Plasmodium falciparum Ubiquitin carboxyl-terminal hydrolase (PF3D7_0413900)

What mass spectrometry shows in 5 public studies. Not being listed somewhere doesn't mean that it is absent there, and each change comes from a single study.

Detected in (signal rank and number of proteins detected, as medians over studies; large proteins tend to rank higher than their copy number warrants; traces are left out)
stage V gametocytes: rank 530 of 2300 (1 study)
cultured cells: rank 690 of 3800 (2 studies, 520 to 870)
asexual blood stage (Plasmodium falciparum with Homo sapiens): rank 1100 of 5900 (1 study)
cultured cells (Plasmodium falciparum with Homo sapiens): rank 1200 of 2500 (1 study)
gametocytes: rank 1700 of 4300 (1 study)